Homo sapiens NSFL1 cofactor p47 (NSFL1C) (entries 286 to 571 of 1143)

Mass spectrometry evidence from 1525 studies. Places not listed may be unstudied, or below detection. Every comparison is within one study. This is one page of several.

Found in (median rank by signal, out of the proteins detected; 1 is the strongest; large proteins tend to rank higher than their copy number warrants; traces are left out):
* A549 cells (Homo sapiens with Human adenovirus C serotype 5)  rank 840 of 5600 (1 study)
* brain endothelial cells  rank 1000 of 8500 (1 study)
* thymus  rank 620 of 3100 (1 study)
* NCI-H838 cells  rank 640 of 3100 (1 study)
* RKO cells  rank 820 of 5200 (9 studies, middle half 550 to 1100)
* blood outgrowth endothelial cells  rank 1000 of 8300 (1 study)
* SK-N-SH cells (Homo sapiens with Severe acute respiratory syndrome coronavirus 2)  rank 770 of 4600 (1 study)
* HFFF-TERT fibroblasts  rank 940 of 6900 (2 studies, 680 to 1200)
* lymph node perfusate  rank 440 of 1500 (1 study)
* coronary artery endothelial cells  rank 710 of 3900 (4 studies, 400 to 980)
* iPSC-derived neural cells  rank 1000 of 8300 (1 study)
* memory T cells  rank 850 of 5500 (1 study)
* synovial fibroblasts  rank 730 of 4100 (2 studies, 350 to 1100)
* VCaP cells  rank 910 of 6300 (2 studies, 880 to 940)
* cancer cell lines  rank 960 of 6900 (2 studies, 790 to 1100)
* MCF7-TR cells  rank 410 of 1300 (1 study)
* hippocampal graft (Homo sapiens with Mus musculus)  rank 1000 of 7600 (1 study)
* GSC456 glioblastoma stem cells  rank 960 of 7000 (1 study)
* A-498 cells  rank 840 of 5300 (2 studies, 790 to 890)
* SK-BR-3 cells  rank 860 of 5600 (3 studies, 370 to 2100)
* PNT1A cells  rank 840 of 5300 (1 study)
* SQ20B cells  rank 660 of 3200 (1 study)
* epidermal keratinocytes  rank 580 of 2500 (2 studies, 570 to 580)
* osteoblasts  rank 970 of 7100 (1 study)
* Merkel cell carcinoma xenograft tumor (Homo sapiens with Mus musculus)  rank 1200 of 11000 (1 study)
* skin organoid epidermis  rank 980 of 7100 (1 study)
* KBM-7 cells  rank 1000 of 7500 (1 study)
* naive pluripotent stem cells  rank 760 of 4300 (1 study)
* fibroblasts (Homo sapiens with human cytomegalovirus)  rank 940 of 6600 (1 study)
* hCMEC/D3 cells  rank 860 of 5500 (2 studies, 610 to 1100)
* N/TERT keratinocytes  rank 800 of 4700 (1 study)
* HFFF-TERT fibroblasts (Homo sapiens with Vaccinia virus)  rank 970 of 6900 (2 studies, 710 to 1200)
* liver endothelial cells  rank 1100 of 8400 (1 study)
* mesenchymal stem cells  rank 920 of 6300 (3 studies, 770 to 1800)
* TEX cells  rank 960 of 6800 (1 study)
* iPSC-derived midbrain dopaminergic neurons  rank 970 of 6800 (2 studies, 800 to 1100)
* hTERT RPE-1 cells  rank 990 of 7100 (3 studies, 930 to 2400)
* left ventricle  rank 830 of 5000 (5 studies, 690 to 1100)
* SW620 cells  rank 830 of 5000 (6 studies, 390 to 1100)
* uterine fluid  rank 580 of 2400 (1 study)
* epithelial cells  rank 630 of 2900 (1 study)
* SH-SY5Y cells  rank 990 of 7100 (15 studies, middle half 770 to 1300)
* intestine  rank 570 of 2400 (2 studies, 470 to 680)
* C1R cells  rank 560 of 2200 (1 study)
* HT-29 cells  rank 1000 of 7100 (6 studies, 710 to 1300)
* OMM2.5 cells  rank 690 of 3400 (1 study)
* trophectoderm stem cells  rank 650 of 3000 (1 study)
* aortic endothelial cells  rank 930 of 6100 (2 studies, 830 to 1000)
* Caki-1 cells  rank 630 of 2800 (2 studies, 570 to 680)
* ventricular zone  rank 600 of 2600 (1 study)
* platelets  rank 690 of 3300 (6 studies, 570 to 2200)
* pancreatic stellate cells  rank 630 of 2800 (2 studies, 450 to 810)
* Huh7 cells (Homo sapiens with MERS coronavirus)  rank 990 of 6900 (1 study)
* prostate cancer cells  rank 1000 of 7100 (3 studies, 530 to 1700)
* A431/CCKBR cells  rank 710 of 3500 (1 study)
* brain organoids (Homo sapiens with Oropouche virus)  rank 870 of 5200 (1 study)
* naive T cells  rank 880 of 5400 (1 study)
* RS4;11 cells  rank 920 of 5800 (1 study)
* induced regulatory T cells  rank 710 of 3500 (1 study)
* stem cell-derived cerebral organoids  rank 900 of 5600 (1 study)
* keratinocytes  rank 770 of 4100 (6 studies, 540 to 1100)
* MOLM-13 cells  rank 840 of 4800 (4 studies, 700 to 1300)
* DLD-1 cells  rank 750 of 3800 (9 studies, middle half 600 to 1000)
* CD4+ T cells  rank 870 of 5200 (4 studies, 660 to 2500)
* Caco-2 cells  rank 850 of 4900 (6 studies, 630 to 1500)
* pluripotent stem cells  rank 920 of 5600 (1 study)
* Calu-3 cells (Homo sapiens with Severe acute respiratory syndrome coronavirus 2)  rank 1100 of 7400 (4 studies, 960 to 1900)
* pancreatic tumor stroma  rank 540 of 1900 (1 study)
* iPSC-derived cardiomyocyte differentiation culture  rank 810 of 4400 (1 study)
* esophagus  rank 720 of 3400 (5 studies, 520 to 1100)
* BJ-5ta cells  rank 990 of 6400 (1 study)
* BEAS-2B cells  rank 880 of 5100 (2 studies, 820 to 950)
* mitral valve  rank 540 of 1900 (2 studies, 380 to 690)
* honeycomb cyst airway  rank 740 of 3500 (1 study)
* gingival crevicular fluid (Homo sapiens with microbial community)  rank 610 of 2500 (1 study)
* glioblastoma  rank 730 of 3400 (8 studies, middle half 600 to 1300)
* Hep3B2.1-7 cells  rank 1000 of 6600 (1 study)
* HEL92.1.7 cells  rank 950 of 5800 (1 study)
* P12-ICHIKAWA cells  rank 720 of 3300 (1 study)
* iPSC-derived neurons  rank 1000 of 6800 (6 studies, 890 to 1400)
* outer annulus fibrosus  rank 490 of 1500 (1 study)
* Hs 766T cells  rank 610 of 2400 (2 studies, 580 to 650)
* frontal lobe  rank 680 of 3000 (1 study)
* BT-474 cells  rank 960 of 5800 (4 studies, 700 to 2600)
* NB4 cells  rank 880 of 4900 (2 studies, 540 to 1200)
* lung tumor  rank 870 of 4700 (5 studies, 640 to 2300)
* LNCaP cells  rank 890 of 5000 (8 studies, middle half 660 to 1100)
* NCI-H1568 cells  rank 1100 of 7200 (1 study)
* HPB-ALL cells  rank 720 of 3200 (1 study)
* fibroblasts (Homo sapiens with Murine respirovirus)  rank 1100 of 7300 (1 study)
* HEK293T cells  rank 900 of 5100 (48 studies, middle half 630 to 1100)
* K562 cells  rank 980 of 5900 (23 studies, middle half 750 to 1300)
* 22Rv1 cells  rank 900 of 5100 (9 studies, middle half 820 to 1000)
* head and neck squamous cell carcinoma tumor  rank 1200 of 9200 (1 study)
* WPMY-1 cells  rank 700 of 3100 (1 study)
* retina  rank 810 of 4100 (2 studies, 390 to 1200)
* Flp-In 293 cells  rank 1100 of 7700 (1 study)
* SUM159PT cells  rank 950 of 5600 (6 studies, 500 to 2400)
* MOLT-4 cells  rank 950 of 5600 (2 studies, 910 to 1000)
* peripheral blood leukocytes  rank 810 of 4100 (1 study)
* pancreatic tumor  rank 910 of 5100 (4 studies, 680 to 2000)
* skull  rank 830 of 4200 (2 studies, 200 to 1500)
* glioma stem cells  rank 1100 of 7000 (3 studies, 460 to 1400)
* temporal lobe  rank 790 of 3800 (1 study)
* OCI-AML5 cells  rank 980 of 5900 (1 study)
* AC16 cells  rank 1000 of 6500 (2 studies, 900 to 1200)
* ovarian tumor  rank 1100 of 7300 (3 studies, 600 to 1600)
* MDA-MB-468 cells  rank 970 of 5600 (5 studies, 510 to 1900)
* AMO-1 cells  rank 810 of 3900 (2 studies, 770 to 860)
* COR-L24 cells  rank 1200 of 8500 (1 study)
* small airway  rank 660 of 2600 (1 study)
* MD55A3 cells  rank 1100 of 7700 (1 study)
* HEK293 Flp-In cells  rank 1200 of 8400 (1 study)
* heart left ventricle  rank 720 of 3100 (5 studies, 510 to 1300)
* meibomian gland carcinoma cells  rank 790 of 3800 (1 study)
* HK-2 cells  rank 880 of 4600 (2 studies, 520 to 1200)
* cervical squamous cell carcinoma cells  rank 1000 of 6300 (1 study)
* SUIT-2.028 cells  rank 540 of 1700 (1 study)
* dorsolateral prefrontal cortex  rank 690 of 2800 (1 study)
* T47D cells  rank 850 of 4300 (8 studies, middle half 610 to 1300)
* NCI-H23 cells  rank 960 of 5400 (2 studies, 450 to 1500)
* astrocytes  rank 820 of 4000 (3 studies, 560 to 1300)
* ReN-derived astrocytes  rank 630 of 2300 (1 study)
* WM239A cells  rank 1100 of 7200 (1 study)
* K029A cells  rank 1100 of 6600 (1 study)
* mature monocyte-derived dendritic cells  rank 810 of 3800 (1 study)
* OCI-Ly1 cells  rank 1200 of 7900 (1 study)
* SNU-C5 cells (Homo sapiens with Escherichia coli)  rank 1300 of 9100 (1 study)
* kidney tubular epithelial cells  rank 1300 of 9200 (1 study)
* substantia nigra  rank 920 of 4800 (3 studies, 650 to 1100)
* hepatocyte-like cells  rank 760 of 3300 (1 study)
* iPSC-derived podocytes  rank 770 of 3400 (1 study)
* MEL202 R625G-DEG cells  rank 1200 of 7900 (1 study)
* prefrontal cortex  rank 940 of 5100 (2 studies, 530 to 1400)
* glomeruli  rank 820 of 3800 (2 studies, 800 to 850)
* trophectoderm-like cells  rank 1200 of 8600 (1 study)
* intestinal organoid monolayers (Homo sapiens with microbial community)  rank 1100 of 6300 (1 study)
* HMC3 cells  rank 1200 of 8100 (2 studies, 700 to 1700)
* epidermis  rank 640 of 2300 (3 studies, 220 to 640)
* dermal fibroblasts  rank 980 of 5300 (10 studies, middle half 880 to 1700)
* iPSC-derived cardiomyocytes  rank 910 of 4600 (8 studies, middle half 710 to 1300)
* left ventricle myocardium  rank 700 of 2700 (2 studies, 180 to 1200)
* ovarian clear cell carcinoma cells  rank 1100 of 6100 (1 study)
* cortical neurons  rank 620 of 2200 (1 study)
* KMS-34 cells  rank 920 of 4700 (1 study)
* LOUCY cells  rank 810 of 3600 (1 study)
* tumor  rank 1100 of 6200 (1 study)
* skeletal muscle fibers  rank 650 of 2300 (6 studies, 390 to 970)
* 2102Ep cells  rank 760 of 3200 (1 study)
* adipocytes  rank 830 of 3700 (2 studies, 800 to 850)
* liver metastasis  rank 1100 of 7000 (1 study)
* LS174T cells  rank 930 of 4700 (2 studies, 930 to 940)
* hippocampus  rank 880 of 4100 (4 studies, 520 to 2400)
* 293T cells  rank 1000 of 5400 (2 studies, 750 to 1200)
* Ishikawa cells  rank 1000 of 5400 (2 studies, 950 to 1100)
* skeletal muscle myotubes  rank 800 of 3400 (2 studies, 780 to 820)
* MV4-11 cells  rank 1100 of 6300 (6 studies, 670 to 1500)
* iPSC-derived astrocytes (Homo sapiens with JC polyomavirus)  rank 1200 of 7600 (1 study)
* UPMM2 cells  rank 750 of 3000 (1 study)
* kidney organoids  rank 850 of 3800 (2 studies, 620 to 1100)
* PEER cells  rank 800 of 3400 (1 study)
* SNU-C5 cells  rank 1200 of 8000 (1 study)
* brainstem organoids  rank 760 of 3000 (1 study)
* pancreatic cancer cells  rank 1100 of 6300 (3 studies, 310 to 2600)
* breast tumor  rank 770 of 3100 (8 studies, middle half 700 to 820)
* OMM2.3 cells  rank 790 of 3300 (1 study)
* HEK293 cells  rank 1000 of 5500 (52 studies, middle half 750 to 1300)
* Flp-In T-REx 293 cells  rank 1300 of 8300 (1 study)
* RPMI-8226 cells  rank 970 of 4900 (3 studies, 510 to 1000)
* BLM cells  rank 1200 of 7700 (1 study)
* LGG275 astrocytoma cells  rank 1000 of 5300 (1 study)
* colon submucosa/wall  rank 760 of 3000 (1 study)
* skin  rank 750 of 2900 (13 studies, middle half 550 to 920)
* UPMM3 cells  rank 790 of 3200 (1 study)
* SNU-387 cells  rank 1100 of 6300 (2 studies, 680 to 1500)
* bone marrow stromal stem cells  rank 850 of 3700 (1 study)
* SUP-T1 cells  rank 730 of 2700 (2 studies, 640 to 820)
* amygdala  rank 580 of 1700 (1 study)
* colorectal adenoma  rank 1000 of 5200 (2 studies, 920 to 1100)
* brain  rank 960 of 4700 (5 studies, 660 to 1000)
* HEL cells  rank 1000 of 5500 (1 study)
* CD4+CCR6+ T cells  rank 1000 of 5000 (1 study)
* HMy2.C1R cells  rank 1200 of 7700 (1 study)
* parietal cortex  rank 860 of 3700 (1 study)
* kidney tubulointerstitium  rank 1200 of 6800 (1 study)
* meningioma  rank 460 of 1100 (1 study)
* aortic smooth muscle cells  rank 1000 of 5300 (1 study)
* colon  rank 940 of 4300 (9 studies, middle half 800 to 1100)
* MDA-MB-231 cells  rank 920 of 4200 (39 studies, middle half 680 to 1100)
* SK-MEL-2 cells  rank 1200 of 6600 (1 study)
* liver sinusoidal endothelial cells  rank 1200 of 6800 (1 study)
* metastatic pancreatic ductal adenocarcinoma tumor  rank 1200 of 7000 (1 study)
* SW1990 cells  rank 1200 of 7000 (1 study)
* umbilical vein endothelial cells  rank 920 of 4100 (6 studies, 630 to 1300)
* thrombus  rank 600 of 1800 (2 studies, 420 to 780)
* OVCAR-3 cells  rank 1200 of 7300 (3 studies, 1100 to 2200)
* iris  rank 760 of 2800 (1 study)
* lung  rank 910 of 4000 (8 studies, middle half 680 to 1200)
* monocytes  rank 780 of 3000 (3 studies, 760 to 860)
* ARPE-19 cells  rank 1200 of 6600 (2 studies, 1100 to 1200)
* Burkitt lymphoma tumor  rank 1000 of 4900 (1 study)
* SK-HEP-1 cells  rank 870 of 3600 (1 study)
* H4 neuroglioma cells  rank 850 of 3500 (1 study)
* cerebral cortex  rank 980 of 4600 (6 studies, 330 to 1400)
* skeletal muscle  rank 670 of 2100 (16 studies, middle half 600 to 870)
* H1944 cells  rank 750 of 2700 (1 study)
* RD cells  rank 1300 of 7700 (2 studies, 1200 to 1300)
* urine  rank 630 of 1900 (4 studies, 400 to 850)
* blood platelets  rank 640 of 1900 (3 studies, 430 to 920)
* LPS141 cells  rank 1200 of 6600 (1 study)
* NCH82 cells  rank 740 of 2600 (1 study)
* HFFF-TERT fibroblasts (Homo sapiens with human cytomegalovirus)  rank 1200 of 7300 (1 study)
* ALL-SIL cells  rank 840 of 3300 (1 study)
* gingival fibroblasts (Homo sapiens with Human alphaherpesvirus 1)  rank 1100 of 5200 (1 study)
* cortical plate  rank 740 of 2600 (1 study)
* iPSC-derived cortical neurons  rank 1100 of 5500 (2 studies, 750 to 1400)
* astrocytes (Homo sapiens with Severe acute respiratory syndrome coronavirus 2)  rank 1100 of 5600 (1 study)
* mature monocyte-derived dendritic cells (Homo sapiens with human herpesvirus 1)  rank 900 of 3800 (1 study)
* endothelial cells  rank 760 of 2700 (2 studies, 620 to 890)
* tear fluid and conjunctival cells  rank 480 of 1100 (1 study)
* tumor pericytes  rank 1100 of 5600 (1 study)
* nasal mucosa  rank 930 of 4000 (1 study)
* Ramos cells  rank 990 of 4500 (5 studies, 670 to 1300)
* H460 cells  rank 1000 of 4800 (2 studies, 890 to 1200)
* NBL-S cells  rank 920 of 3900 (1 study)
* frontal cortex  rank 880 of 3500 (6 studies, 580 to 1300)
* GP2d cells  rank 1200 of 6200 (1 study)
* alveolar type 2 epithelial cells  rank 760 of 2600 (1 study)
* stem cell-derived cardiomyocyte aggregates  rank 940 of 4000 (1 study)
* gingiva  rank 560 of 1400 (1 study)
* T cells  rank 910 of 3700 (7 studies, 370 to 1700)
* embryonic stem cells  rank 1300 of 7100 (6 studies, 930 to 1600)
* iPSC-derived macrophages  rank 1000 of 4500 (4 studies, 740 to 1300)
* MCF10A cells  rank 1000 of 4500 (10 studies, middle half 890 to 1300)
* gastric tumor tissue  rank 580 of 1500 (1 study)
* mural thrombus  rank 620 of 1700 (1 study)
* prostate cancer organoids  rank 1300 of 7100 (1 study)
* Calu-3 cells  rank 1300 of 7400 (2 studies, 1100 to 1500)
* fibroblasts  rank 1200 of 6800 (5 studies, 1100 to 1700)
* MEG-01 cells  rank 1300 of 7300 (2 studies, 980 to 1600)
* tear fluid  rank 780 of 2700 (6 studies, 440 to 850)
* Hs 578T cells  rank 1100 of 5600 (2 studies, 960 to 1300)
* WM-266-4 cells  rank 750 of 2500 (1 study)
* LN-18 cells  rank 720 of 2300 (1 study)
* teratoma  rank 880 of 3400 (1 study)
* RT-112 cells  rank 770 of 2600 (2 studies, 710 to 830)
* DU145 cells  rank 1200 of 6200 (2 studies)
* HAP1 cells  rank 1300 of 7000 (12 studies, middle half 1100 to 1500)
* intrahepatic cholangiocarcinoma cell lines  rank 780 of 2700 (1 study)
* pancreatic β-like cell spheroids  rank 740 of 2400 (1 study)
* monocyte-derived mature dendritic cells  rank 950 of 3900 (1 study)
* MelJuSo cells  rank 1100 of 5000 (2 studies, 880 to 1300)
* T24 cells  rank 830 of 3000 (3 studies, 520 to 1100)
* pheochromocytoma cells  rank 920 of 3600 (1 study)
* SiHa cells (Homo sapiens with Human papillomavirus type 16)  rank 960 of 3900 (1 study)
* NCI-H2030 cells  rank 1200 of 5600 (2 studies, 1100 to 1200)
* Huh7 cells (Homo sapiens with Dengue virus)  rank 660 of 1800 (1 study)
* HL-60 cells  rank 950 of 3800 (5 studies, 590 to 1700)
* lymphoblastoid cells  rank 920 of 3600 (2 studies)
* bone marrow leukemic blasts  rank 720 of 2200 (1 study)
* femoral artery  rank 930 of 3600 (1 study)
* HFF-1 cells (Homo sapiens with Human betaherpesvirus 5)  rank 1100 of 5100 (1 study)
* internal thoracic artery endothelial cells  rank 850 of 3000 (1 study)
* vagina (microbial community with Homo sapiens)  rank 350 of 520 (1 study)
* LNCaP-abl cells  rank 670 of 1900 (1 study)
* CD8+ T cells  rank 790 of 2600 (3 studies, 390 to 1400)
* iPSC-derived microglia  rank 1100 of 4800 (4 studies, 770 to 3600)
* synovial membrane  rank 1300 of 7000 (1 study)
* activated CD4+ T cells  rank 910 of 3400 (1 study)
* OECM-1 cells  rank 1300 of 6700 (1 study)
* AML blasts  rank 1200 of 5800 (2 studies, 1000 to 1400)
* left atrial appendage  rank 730 of 2200 (1 study)
* KARPAS-45 cells  rank 900 of 3400 (1 study)
* OCI cells  rank 840 of 2900 (1 study)
* acute myeloid leukemia cells  rank 1000 of 4300 (1 study)
* HFE cells  rank 640 of 1700 (1 study)
* HT-1080 cells  rank 1100 of 5000 (5 studies, 740 to 1400)
* cerebellum  rank 960 of 3700 (5 studies, 630 to 2300)
* lung airway cells  rank 610 of 1500 (1 study)
* umbilical cord blood  rank 740 of 2200 (1 study)
* 3D intestinal model (Homo sapiens with Entamoeba histolytica)  rank 560 of 1200 (1 study)
* olfactory bulb  rank 830 of 2700 (1 study)
* stratum corneum  rank 940 of 3500 (1 study)
* monocyte-derived dendritic cells  rank 730 of 2100 (1 study)
* monocyte-derived mature dendritic cells (Homo sapiens with Human alphaherpesvirus 2)  rank 990 of 3900 (1 study)
* exocrine pancreas  rank 1200 of 5800 (2 studies, 1000 to 1400)